== Snap91 (Clathrin coat assembly protein AP180), Mus musculus ==

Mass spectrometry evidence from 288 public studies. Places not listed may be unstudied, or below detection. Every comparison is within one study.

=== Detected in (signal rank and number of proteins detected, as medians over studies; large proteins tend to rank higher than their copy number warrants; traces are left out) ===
• medial prefrontal cortex	#47 of 2400 (1 study)
• prefrontal cortex	#90 of 5600 (4 studies, 85 to 150)
• mixed forebrain culture	#93 of 3300 (1 study)
• thalamus	#130 of 5200 (2 studies, 110 to 160)
• primary neurons	#140 of 5000 (2 studies, 56 to 220)
• olfactory bulb	#120 of 3600 (3 studies, 100 to 140)
• motor cortex	#94 of 2100 (1 study)
• frontal cortex	#140 of 4200 (3 studies, 92 to 340)
• hippocampal graft (Homo sapiens with Mus musculus)	#200 of 7600 (1 study)
• striatum	#160 of 4700 (11 studies, middle half 130 to 220)
• cultured hippocampal neurons	#160 of 4400 (1 study)
• hippocampal CA pyramidal cell layer	#160 of 3800 (1 study)
• cerebral cortex	#180 of 4400 (16 studies, middle half 140 to 270)
• brain	#180 of 4200 (45 studies, middle half 140 to 280)
• ventral tegmental area	#160 of 3200 (1 study)
• dentate gyrus	#180 of 3800 (2 studies, 65 to 290)
• hippocampal slice culture	#120 of 1800 (1 study)
• corpus callosum	#210 of 5100 (2 studies, 190 to 230)
• hippocampus	#190 of 4000 (48 studies, middle half 130 to 290)
• dentate gyrus granule cell layer	#190 of 3700 (1 study)
• brainstem	#240 of 5000 (2 studies, 230 to 260)
• caudate putamen	#130 of 1500 (1 study)
• hippocampal neurons	#310 of 8000 (1 study)
• retina	#200 of 3000 (16 studies, middle half 180 to 340)
• cortico-hippocampal neurons	#230 of 3800 (1 study)
• neural retina	#300 of 6200 (2 studies, 230 to 380)
• medial forebrain bundle	#150 of 1500 (1 study)
• midbrain	#290 of 5100 (1 study)
• hypothalamus	#260 of 3900 (9 studies, middle half 190 to 370)
• ventral mesencephalon	#160 of 1500 (1 study)
• cerebellum	#280 of 3600 (11 studies, middle half 220 to 380)
• nucleus accumbens	#200 of 1700 (4 studies, 98 to 380)
• cortex	#250 of 2500 (5 studies, 140 to 370)
• spinal cord	#290 of 3300 (6 studies, 110 to 410)
• circle of Willis	#330 of 4000 (1 study)
• quadriceps muscle	#320 of 3100 (1 study)
• Purkinje cells	#320 of 2600 (1 study)
• forebrain	#470 of 4700 (2 studies, 180 to 760)
• cortical neurons	#580 of 5200 (8 studies, middle half 340 to 830)
• forebrain excitatory neurons	#700 of 4700 (1 study)
• cortical neurons (Mus musculus with West Nile virus)	#730 of 4800 (1 study)
• suprachiasmatic nucleus	#410 of 1500 (1 study)
• rod photoreceptors	#390 of 1100 (1 study)
• cone photoreceptors	#440 of 1100 (1 study)
• embryo head	#1200 of 7400 (1 study)
• astrocytes	#1100 of 6200 (1 study)
• dorsal root ganglion	#1400 of 7900 (3 studies, 800 to 1600)
• sciatic nerve	#1400 of 6400 (5 studies, 1100 to 2100)
• embryonic cerebral cortex	#1700 of 6200 (2 studies, 1400 to 2000)
• brown adipose tissue	#1600 of 4700 (3 studies, 1300 to 1700)
• cerebral microvessels	#1200 of 2300 (1 study)
• neocortex	#1800 of 5100 (1 study)
• brain endothelial cells	#1900 of 4900 (4 studies, 1600 to 2500)
• cortical cultures (Mus musculus with Human alphaherpesvirus 1)	#1700 of 4100 (1 study)
• heart left ventricle	#1600 of 3500 (2 studies, 1000 to 2100)
• cortical cultures	#1800 of 4200 (1 study)
• inhibitory forebrain neurons	#1700 of 3800 (1 study)
• Neuro-2a cells	#2400 of 7200 (2 studies)
• cardiac outflow tract	#2200 of 6200 (1 study)
• microglia	#2200 of 5600 (6 studies, 390 to 3300)
• tendon	#1400 of 2300 (1 study)
• neural progenitor cells	#1500 of 2400 (1 study)
• MIN6 cells	#1700 of 3000 (1 study)
• thymus	#2800 of 7900 (2 studies, 1900 to 3700)
• heart	#2200 of 4900 (6 studies, 380 to 3500)
• neuroblastoma tumor	#3000 of 8200 (2 studies, 2500 to 3500)
• colon	#3700 of 9400 (2 studies, 1300 to 6100)
• cortical GFP-negative cells	#2900 of 4700 (1 study)
• left atrium	#3400 of 5500 (1 study)
• testis	#3400 of 5200 (1 study)
• pancreatic islets	#4200 of 7000 (2 studies, 3800 to 4500)
• mini-oocytes	#3900 of 6000 (1 study)
• NSC-34 cells	#4000 of 6300 (1 study)
• stomach	#5200 of 7700 (1 study)
• spinal cord stem cell cultures	#5400 of 7700 (1 study)

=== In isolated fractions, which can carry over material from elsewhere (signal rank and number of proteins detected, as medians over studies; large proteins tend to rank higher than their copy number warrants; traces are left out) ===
• brain, peptide fraction (molecular weight cut-off filtrate)	#22 of 630 (1 study)
• brain, synaptoneurosomes	#82 of 4300 (1 study)
• brain, amyloid plaques	#32 of 610 (1 study)
• brain, synaptic vesicles	#79 of 3100 (1 study)
• hippocampus, cytosol	#130 of 7800 (1 study)
• cerebral cortex, cytosol	#150 of 8200 (1 study)
• cerebral cortex, synaptosomes	#140 of 6400 (2 studies, 120 to 160)
• cortical neuron neurites, neurites	#120 of 4500 (1 study)
• cerebral cortex, synaptic fraction	#77 of 1700 (1 study)
• cerebral cortex, synaptoneurosomes	#160 of 5500 (2 studies, 130 to 190)
• brain, synaptosomes	#100 of 1800 (1 study)
• hippocampus, FACS-sorted mossy fiber synaptosomes	#130 of 2400 (1 study)
• striatum synaptosomes, synaptosomes	#140 of 2500 (1 study)
• cortical neuron soma, soma	#220 of 5800 (1 study)
• hippocampus, synaptosomes	#190 of 3900 (6 studies, 83 to 690)
• hippocampus, plaque penumbra 2	#67 of 440 (1 study)
• striatum, synaptosomes	#220 of 4300 (2 studies, 190 to 240)
• synaptosomes	#160 of 2300 (2 studies, 130 to 200)
• brain, membranes	#220 of 3700 (4 studies, 110 to 340)
• hippocampus, soluble fraction	#140 of 1500 (1 study)
• cerebral cortex, synaptic membranes	#130 of 1100 (1 study)
• cerebellar neurons, axons	#140 of 1100 (1 study)
• frontal cortex, synaptosomes	#240 of 3000 (1 study)
• striatum, extracellular vesicles	#120 of 790 (1 study)
• brain, mitochondria	#220 of 2400 (3 studies, 190 to 290)
• inferior colliculus, synaptosome-enriched P2 fraction	#340 of 4700 (1 study)
• striatum, synaptic membranes	#260 of 2700 (2 studies, 250 to 270)
• hippocampus, plaque penumbra 1	#97 of 360 (1 study)
• cerebellum, synaptic membranes	#280 of 3000 (1 study)
• retina, membranes	#270 of 2600 (2 studies, 190 to 350)
• brain, extracellular vesicles	#240 of 1700 (4 studies, 220 to 360)
• striatum, synaptic mitochondria	#200 of 1000 (1 study)
• forebrain, integral membranes	#290 of 1900 (1 study)
• striatum, crude synaptosomes	#210 of 830 (1 study)
• hippocampus, P2 membrane fraction	#400 of 2900 (1 study)
• spinal cord, insoluble fraction	#460 of 3800 (1 study)
• brain, myelin	#290 of 1300 (2 studies, 280 to 310)
• cortical neurons, axons	#280 of 1100 (1 study)
• prefrontal cortex, synaptic membranes	#460 of 3100 (1 study)
• hippocampus, synaptic membranes	#480 of 2900 (1 study)
• retina outer nuclear layer, outer nuclear layer	#530 of 3200 (1 study)
• retina photoreceptor segments, photoreceptor segments	#560 of 3000 (1 study)
• brain and spinal cord, myelin	#720 of 4400 (1 study)
• cortical cultures, culture medium (Mus musculus with Human alphaherpesvirus 1)	#650 of 2600 (1 study)
• cortical cultures, culture medium	#680 of 2500 (1 study)
• brain, nucleus	#840 of 3100 (1 study)
• brain microvessels, microvascular fragments	#1900 of 9100 (1 study)

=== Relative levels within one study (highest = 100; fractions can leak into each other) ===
• brain 100, liver 11, kidney 10
• brain 100, liver 13, kidney 9
• brain 100, stomach 2, large intestine 1, spleen 1
• dorsal spinal cord 100, sciatic nerve 19, dorsal root ganglion 13, paw skin 2
• retina 100, rod photoreceptors 50, cone photoreceptors 43

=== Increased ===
• 4 weeks vs 1 week of age [brain of C57BL/6J mice]: 1.7x (n=9)
• germline Ucp1 knockout vs wild type [brown adipose tissue of adult mice]: 1.5x (n=8)
• lean-mouse adipocyte EVs (ultracentrifugation) vs vehicle [SILAC heavy-labelled mouse MIN6 insulinoma cells]: 1.7x (n=4)
• E15.5 vs E14 [neocortex lysate of CD-1 mice]: 2.9x (n=3)
• P0 vs E17 [neocortex lysate of CD-1 mice]: 2.1x (n=3)
• beta-cell Vps41 knockout vs floxed control [pancreatic islets of female mice]: 1.7x (n=3)
• CAG-TFAM overexpression vs control [skeletal muscle of C57BL/6N mice]: 2.9x (n=4)

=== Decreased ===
• Fa2h knockout vs wild type, at 13 months of age [myelin purified from brains of mice]: 1.3x (n=3)
• Mfn2 knockout vs control, at 8 weeks [YFP-high sorted Purkinje neurons of mice]: 1.5x (n=3)
• high-fat diet, L-NAME and chronic hypoxia vs standard chow diet [right ventricle of adult mice]: 2.4x (n=4)
• glutamatergic neuron-specific Fbxo7 knockout vs wild type [synaptic membrane fraction from striatum of mice]: 2x (n=3)

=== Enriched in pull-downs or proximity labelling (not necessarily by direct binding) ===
• Nex-TurboID vs wild type without TurboID [streptavidin pull-downs of biotinylated proteins from brain of adult mice]: 3.8x (n=3)
• AP-2 alpha immunoprecipitation vs control IgG immunoprecipitation [anti-AP-2 alpha and control IgG immunoprecipitates from cerebellum of 8-week-old wild-type mice]: 38x (n=4)
• Advillin-Cre TurboID vs Cre-negative control, both given biotin water [streptavidin pull-downs from L3-L5 dorsal root ganglia of adult mice fed biotin water]: 8x (n=8)
• AP-2α pull-down vs control IgG [anti-AP-2α pull-downs from embryonic mouse telencephalon (cortex) lysates vs anti-IgG pull-downs from embryonic mouse telencephalon (cortex) lysates]: quantified only in AP-2α pull-down (n=5)
• BIN1 isoform 1-TurboID vs cytosolic TurboID proximity labeling [streptavidin pull-downs of TurboID-biotinylated proteins from hippocampus-cortex of adult C57BL/6J mice expressing TurboID in neurons after 5 days of biotin in drinking water]: 2.5x (n=9)
• APEX2 labeling vs APEX2-negative control [streptavidin pull-downs from medial forebrain bundle of adult mice with APEX2 expressed in dopaminergic neurons]: 3.7x (n=4)
• Advillin-Cre TurboID vs Cre-negative control, both given biotin water [streptavidin pull-downs from plantar paw skin of adult mice fed biotin water]: quantified only in TurboID peripheral terminals (n=9)
• APEX2 labeling vs APEX2-negative control [streptavidin pull-downs from striatum of adult mice with APEX2 expressed in dopaminergic neurons]: 19x (n=4)

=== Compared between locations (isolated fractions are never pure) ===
• pericentric heterochromatin vs whole nuclei, brain [Mus musculus brain]: quantified only in brain nuclei (n=3)
• isolated brain endothelial cells vs full brain tissue [Mus musculus]: 20x lower (n=4)
• dorsal spinal cord vs dorsal root ganglia [Mus musculus]: 7.7x higher (n=6)
• kidney vs brain [Mus musculus]: 10x lower (n=2)
• kidney vs brain [Mus musculus]: 11x lower (n=2)
• left atrium vs left ventricle [heart tissue of mice]: 6.2x higher (n=3)
• liver vs brain [Mus musculus]: 9.5x lower (n=2)
• liver vs brain [Mus musculus]: 7.6x lower (n=2)

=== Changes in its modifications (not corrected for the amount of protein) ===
• S296+S300+S303 phosphorylation (Q61548): TrkC D240A;D242A knock-in vs wild type [cortex of 4-6 week-old mice]: 1.3x lower (n=4)
• S600 phosphorylation (Q61548): P301S (PS19) tauopathy model vs wild type [brain (anterior left hemisphere) of mice]: 2.5x higher (n=4)
• T317 phosphorylation (Q61548): high KCl (56 mM, 5 min) vs low KCl (5.6 mM, 5 min) [cultured hippocampal neurons from mouse embryos (DIV21)]: 1.9x lower (n=4)
• T317 phosphorylation (Q61548): pilocarpine-induced status epilepticus vs mock treatment, both 4 h after, diazepam given to both [hippocampus of adult male C57BL/6N mice]: 1.4x lower (n=4)